**CTSV (Cathepsin V) in Macaca mulatta**

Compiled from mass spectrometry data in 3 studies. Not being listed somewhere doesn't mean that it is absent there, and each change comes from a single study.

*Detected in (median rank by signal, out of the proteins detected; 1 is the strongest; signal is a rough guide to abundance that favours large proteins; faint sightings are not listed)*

  thymus; rank 1100 of 6800 (1 study)
  seminal plasma; rank 650 of 1600 (1 study)
  skin of back; rank 1200 of 5300 (1 study)
  facial skin; rank 1800 of 3400 (1 study)
  pituitary gland; rank 4800 of 7200 (1 study)

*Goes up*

  gestation day 110 vs day 85 [albumin-depleted amniotic fluid from pregnant rhesus macaques]: 4.2-fold (n=7)
  gestation day 135 vs day 85 [albumin-depleted amniotic fluid from pregnant rhesus macaques]: 5.2-fold (n=7)